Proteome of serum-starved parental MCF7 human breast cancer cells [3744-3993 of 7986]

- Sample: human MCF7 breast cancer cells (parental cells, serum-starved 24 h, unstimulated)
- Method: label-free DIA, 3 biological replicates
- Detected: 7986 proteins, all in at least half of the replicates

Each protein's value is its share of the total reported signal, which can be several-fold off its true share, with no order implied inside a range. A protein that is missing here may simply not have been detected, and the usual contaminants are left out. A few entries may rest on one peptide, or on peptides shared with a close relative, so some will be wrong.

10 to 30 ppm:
- AAR2 – Protein AAR2 homolog
- AARS2 – Alanine--tRNA ligase, mitochondrial
- ACAD8 – Isobutyryl-CoA dehydrogenase, mitochondrial
- ADO – 2-aminoethanethiol dioxygenase
- AFF4 – AF4/FMR2 family member 4
- AFG2A – ATPase family gene 2 protein homolog A
- AIDA – Axin interactor, dorsalization-associated protein
- AIFM2 – Ferroptosis suppressor protein 1
- AKAP13 – A-kinase anchor protein 13
- AKAP8L – A-kinase anchor protein 8-like
- ALG1 – Chitobiosyldiphosphodolichol beta-mannosyltransferase
- ALG2 – Alpha-1,3/1,6-mannosyltransferase ALG2
- AMDHD2 – N-acetylglucosamine-6-phosphate deacetylase
- AMFR – E3 ubiquitin-protein ligase AMFR
- ANAPC5 – Anaphase-promoting complex subunit 5
- ANKRD28 – Serine/threonine-protein phosphatase 6 regulatory ankyrin repeat subunit A
- ARHGDIB – Rho GDP-dissociation inhibitor 2
- ARRB1 – Beta-arrestin-1
- ASF1A – Histone chaperone ASF1A
- ATP2A3 – Sarcoplasmic/endoplasmic reticulum calcium ATPase 3
- ATP5IF1 – ATPase inhibitor, mitochondrial
- ATP5PF – ATP synthase peripheral stalk subunit F6, mitochondrial
- BLOC1S1 – Biogenesis of lysosome-related organelles complex 1 subunit 1
- BLOC1S3 – Biogenesis of lysosome-related organelles complex 1 subunit 3
- BOLA3 – BolA-like protein 3
- C1orf122 – Uncharacterized protein C1orf122
- C2orf49 – Ashwin
- CASZ1 – Zinc finger protein castor homolog 1
- CBX4 – E3 SUMO-protein ligase CBX4
- CCDC117 – Coiled-coil domain-containing protein 117
- CCDC12 – Coiled-coil domain-containing protein 12
- CCDC59 – Thyroid transcription factor 1-associated protein 26
- CDC34 – Ubiquitin-conjugating enzyme E2 R1
- CDC42EP5 – Cdc42 effector protein 5
- CDK11B – Cyclin-dependent kinase 11B
- CDK5RAP2 – CDK5 regulatory subunit-associated protein 2
- CDK7 – Cyclin-dependent kinase 7
- CENPC – Centromere protein C
- CHD8 – Chromodomain-helicase-DNA-binding protein 8
- CHEK2 – Serine/threonine-protein kinase Chk2
- CHTF8 – Chromosome transmission fidelity protein 8 homolog
- CLASP1 – CLIP-associating protein 1
- CLDN3 – Claudin-3
- CLN6 – Ceroid-lipofuscinosis neuronal protein 6
- COPRS – Coordinator of PRMT5 and differentiation stimulator
- CRBN – Protein cereblon
- CRTAP – Cartilage-associated protein
- CTDSPL2 – CTD small phosphatase-like protein 2
- CTSL – Procathepsin L
- CUL5 – Cullin-5
- CWC22 – Pre-mRNA-splicing factor CWC22 homolog
- DAGLB – Diacylglycerol lipase-beta
- DGKZ – Diacylglycerol kinase zeta
- DHX37 – Probable ATP-dependent RNA helicase DHX37
- DLG3 – Disks large homolog 3
- DLGAP4 – Disks large-associated protein 4
- DNASE1L2 – Deoxyribonuclease-1-like 2
- DOHH – Deoxyhypusine hydroxylase
- DPH5 – Diphthine methyl ester synthase
- DST – Dystonin
- DUS1L – tRNA-dihydrouridine(16/17) synthase [NAD(P)(+)]-like
- DUS2 – tRNA-dihydrouridine(20) synthase [NAD(P)+]-like
- DUSP12 – Dual specificity protein phosphatase 12
- EEF2K – Eukaryotic elongation factor 2 kinase
- ELMOD2 – ELMO domain-containing protein 2
- EPHB4 – Ephrin type-B receptor 4
- EPN3 – Epsin-3
- ERCC3 – General transcription and DNA repair factor IIH helicase/translocase subunit XPB
- ERLEC1 – Endoplasmic reticulum lectin 1
- FAM120C – Constitutive coactivator of PPAR-gamma-like protein 2
- FAM83B – Protein FAM83B
- FAM98C – Protein FAM98C
- FASTKD2 – FAST kinase domain-containing protein 2, mitochondrial
- FKBP10 – Peptidyl-prolyl cis-trans isomerase FKBP10
- FOXK2 – Forkhead box protein K2
- FOXRED1 – FAD-dependent oxidoreductase domain-containing protein 1
- FRK – Tyrosine-protein kinase FRK
- FRYL – Protein furry homolog-like
- FSCN1 – Fascin
- GEMIN6 – Gem-associated protein 6
- GEMIN8 – Gem-associated protein 8
- GLUD2 – Glutamate dehydrogenase 2, mitochondrial
- GLUL – Glutamine synthetase
- GNG10 – Guanine nucleotide-binding protein G(I)/G(S)/G(O) subunit gamma-10
- GOLT1B – Vesicle transport protein GOT1B
- GTPBP6 – Putative GTP-binding protein 6
- HACD2 – Very-long-chain (3R)-3-hydroxyacyl-CoA dehydratase 2
- HDAC6 – Protein deacetylase HDAC6
- HEATR5B – HEAT repeat-containing protein 5B
- HIF1AN – Hypoxia-inducible factor 1-alpha inhibitor
- HMGN4 – High mobility group nucleosome-binding domain-containing protein 4
- HTT – Huntingtin
- IFT140 – Intraflagellar transport protein 140 homolog
- IKBIP – Inhibitor of nuclear factor kappa-B kinase-interacting protein
- INTS14 – Integrator complex subunit 14
- IRS1 – Insulin receptor substrate 1
- ITGB3 – Integrin beta-3
- ITPKC – Inositol-trisphosphate 3-kinase C
- IVNS1ABP – Influenza virus NS1A-binding protein
- JTB – Protein JTB
- KIAA0319L – Dyslexia-associated protein KIAA0319-like protein
- KIAA1217 – Sickle tail protein homolog
- KIAA2013 – Uncharacterized protein KIAA2013
- KIF2C – Kinesin-like protein KIF2C
- KNOP1 – Lysine-rich nucleolar protein 1
- LHPP – Phospholysine phosphohistidine inorganic pyrophosphate phosphatase
- LRRC1 – Leucine-rich repeat-containing protein 1
- LTN1 – E3 ubiquitin-protein ligase listerin
- MADD – MAP kinase-activating death domain protein
- MAK16 – Protein MAK16 homolog
- MAN1B1 – Endoplasmic reticulum mannosyl-oligosaccharide 1,2-alpha-mannosidase
- MAN2A1 – Alpha-mannosidase 2
- MAP2K3 – Dual specificity mitogen-activated protein kinase kinase 3
- MAP3K7 – Mitogen-activated protein kinase kinase kinase 7
- MED10 – Mediator of RNA polymerase II transcription subunit 10
- MED12 – Mediator of RNA polymerase II transcription subunit 12
- MED15 – Mediator of RNA polymerase II transcription subunit 15
- MED20 – Mediator of RNA polymerase II transcription subunit 20
- MED30 – Mediator of RNA polymerase II transcription subunit 30
- MEN1 – Menin
- METTL14 – N(6)-adenosine-methyltransferase non-catalytic subunit METTL14
- MGAT1 – Alpha-1,3-mannosyl-glycoprotein 2-beta-N-acetylglucosaminyltransferase
- MIA2 – Melanoma inhibitory activity protein 2
- MICU1 – Calcium uptake protein 1, mitochondrial
- MICU2 – Calcium uptake protein 2, mitochondrial
- MLLT1 – Protein ENL
- MMTAG2 – Multiple myeloma tumor-associated protein 2
- MOB1A – MOB kinase activator 1A
- MOB2 – MOB kinase activator 2
- MRPL30 – Large ribosomal subunit protein uL30m
- MT-CO1 – Cytochrome c oxidase subunit 1
- MTFR1 – Mitochondrial fission regulator 1
- MTHFSD – Methenyltetrahydrofolate synthase domain-containing protein
- MVB12A – Multivesicular body subunit 12A
- MYD88 – Myeloid differentiation primary response protein MyD88
- NDUFAF4 – NADH dehydrogenase [ubiquinone] 1 alpha subcomplex assembly factor 4
- NFIC – Nuclear factor 1 C-type
- NOP10 – H/ACA ribonucleoprotein complex subunit 3
- NOSIP – Nitric oxide synthase-interacting protein
- NUDT12 – NAD-capped RNA hydrolase NUDT12
- OTUD4 – OTU domain-containing protein 4
- OXSM – 3-oxoacyl-[acyl-carrier-protein] synthase, mitochondrial
- PAK1IP1 – p21-activated protein kinase-interacting protein 1
- PALM – Paralemmin-1
- PALS1 – Protein PALS1
- PALS2 – Protein PALS2
- PAPSS2 – Bifunctional 3'-phosphoadenosine 5'-phosphosulfate synthase 2
- PATL1 – Protein PAT1 homolog 1
- PATZ1 – POZ-, AT hook-, and zinc finger-containing protein 1
- PCBD2 – Pterin-4-alpha-carbinolamine dehydratase 2
- PDK2 – [Pyruvate dehydrogenase (acetyl-transferring)] kinase isozyme 2, mitochondrial
- PDRG1 – p53 and DNA damage-regulated protein 1
- PEX14 – Peroxisomal membrane protein PEX14
- PI4KB – Phosphatidylinositol 4-kinase beta
- PIGK – GPI-anchor transamidase
- PKN1 – Serine/threonine-protein kinase N1
- PLCD3 – 1-phosphatidylinositol 4,5-bisphosphate phosphodiesterase delta-3
- PM20D2 – Xaa-Arg dipeptidase
- PMF1 – Polyamine-modulated factor 1
- POLG – DNA polymerase subunit gamma-1
- POLR2D – DNA-directed RNA polymerase II subunit RPB4
- POP4 – Ribonuclease P protein subunit p29
- PPFIA1 – Liprin-alpha-1
- PPT2 – Lysosomal thioesterase PPT2
- PRCC – Proline-rich protein PRCC
- PRKRIP1 – PRKR-interacting protein 1
- PRPF18 – Pre-mRNA-splicing factor 18
- PRPF39 – Pre-mRNA-processing factor 39
- PTPMT1 – Phosphatidylglycerophosphatase and protein-tyrosine phosphatase 1
- QSOX2 – Sulfhydryl oxidase 2
- RABEP2 – Rab GTPase-binding effector protein 2
- RACGAP1 – Rac GTPase-activating protein 1
- RB1 – Retinoblastoma-associated protein
- RBKS – Ribokinase
- RCE1 – CAAX prenyl protease 2
- RFX5 – DNA-binding protein RFX5
- RIOX2 – Ribosomal oxygenase 2
- RNF11 – RING finger protein 11
- RNF181 – E3 ubiquitin-protein ligase RNF181
- RNF7 – RING-box protein 2
- ROCK1 – Rho-associated protein kinase 1
- RPP25L – Ribonuclease P protein subunit p25-like protein
- RRM2B – Ribonucleoside-diphosphate reductase subunit M2 B
- SAC3D1 – SAC3 domain-containing protein 1
- SCML2 – Sex comb on midleg-like protein 2
- SCO2 – Protein SCO2 homolog, mitochondrial
- SCRN2 – Secernin-2
- SDHD – Succinate dehydrogenase [ubiquinone] cytochrome b small subunit, mitochondrial
- SH3GLB1 – Endophilin-B1
- SHROOM3 – Protein Shroom3
- SIL1 – Nucleotide exchange factor SIL1
- SIRT5 – NAD-dependent protein deacylase sirtuin-5, mitochondrial
- SLAIN2 – SLAIN motif-containing protein 2
- SLC16A1 – Monocarboxylate transporter 1
- SLC25A19 – Mitochondrial thiamine pyrophosphate carrier
- SLC37A4 – Glucose-6-phosphate exchanger SLC37A4
- SLC67A1 – Solute carrier family 67 member A1
- SMYD3 – Histone-lysine N-methyltransferase SMYD3
- SNX24 – Sorting nexin-24
- SNX30 – Sorting nexin-30
- SPART – Spartin
- SPC24 – Kinetochore protein Spc24
- SSU72 – RNA polymerase II subunit A C-terminal domain phosphatase SSU72
- STARD7 – StAR-related lipid transfer protein 7, mitochondrial
- STK10 – Serine/threonine-protein kinase 10
- STK39 – STE20/SPS1-related proline-alanine-rich protein kinase
- STRADA – STE20-related kinase adapter protein alpha
- STX12 – Syntaxin-12
- STX18 – Syntaxin-18
- SUDS3 – Sin3 histone deacetylase corepressor complex component SDS3
- SUGP1 – SURP and G-patch domain-containing protein 1
- SUN1 – SUN domain-containing protein 1
- TAOK2 – Serine/threonine-protein kinase TAO2
- TBL1X – F-box-like/WD repeat-containing protein TBL1X
- TDP1 – Tyrosyl-DNA phosphodiesterase 1
- TFB1M – Dimethyladenosine transferase 1, mitochondrial
- TIMMDC1 – Complex I assembly factor TIMMDC1, mitochondrial
- TM7SF2 – Delta(14)-sterol reductase TM7SF2
- TRAF2 – TNF receptor-associated factor 2
- TRAPPC6B – Trafficking protein particle complex subunit 6B
- TRIP10 – Cdc42-interacting protein 4
- TRIP12 – E3 ubiquitin-protein ligase TRIP12
- TRMT1 – tRNA (guanine(26)-N(2))-dimethyltransferase
- TRMT61A – tRNA (adenine(58)-N(1))-methyltransferase catalytic subunit TRMT61A
- TTI1 – TELO2-interacting protein 1 homolog
- TUBG1 – Tubulin gamma-1 chain
- TXNDC15 – Thioredoxin domain-containing protein 15
- UBE2G1 – Ubiquitin-conjugating enzyme E2 G1
- UBE3A – Ubiquitin-protein ligase E3A
- UEVLD – Ubiquitin-conjugating enzyme E2 variant 3
- ULK3 – Serine/threonine-protein kinase ULK3
- UPF3B – Regulator of nonsense transcripts 3B
- USP3 – Ubiquitin carboxyl-terminal hydrolase 3
- UTP23 – rRNA-processing protein UTP23 homolog
- VAMP3 – Vesicle-associated membrane protein 3
- VCPIP1 – Deubiquitinating protein VCPIP1
- VPS11 – Vacuolar protein sorting-associated protein 11 homolog
- VPS26B – Vacuolar protein sorting-associated protein 26B
- VPS41 – Vacuolar protein sorting-associated protein 41 homolog
- WARS2 – Tryptophan--tRNA ligase, mitochondrial
- WASHC2A – WASH complex subunit 2A
- WASHC3 – WASH complex subunit 3
- WDFY1 – WD repeat and FYVE domain-containing protein 1
- WDR13 – WD repeat-containing protein 13
- WFS1 – Wolframin
- XPC – DNA repair protein complementing XP-C cells
- XYLT2 – Xylosyltransferase 2
- ZBTB7A – Zinc finger and BTB domain-containing protein 7A
- ZNF326 – DBIRD complex subunit ZNF326
- ZNF512B – Zinc finger protein 512B